## MTMR2 Myotubularin-related protein 2, Sus scrofa

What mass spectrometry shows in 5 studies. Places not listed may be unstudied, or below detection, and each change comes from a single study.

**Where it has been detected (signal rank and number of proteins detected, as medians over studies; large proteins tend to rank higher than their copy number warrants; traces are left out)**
- caudate nucleus | no. 2100 of 5100 (1 study)
- cerebral cortex | no. 2400 of 4600 (1 study)
- right atrium | no. 3000 of 5200 (1 study)
- left atrium | no. 3000 of 5200 (1 study)
- pancreas | no. 3500 of 6000 (1 study)
- pancreatic ductal organoids | no. 4200 of 8300 (1 study)
- lung | no. 3200 of 4600 (1 study)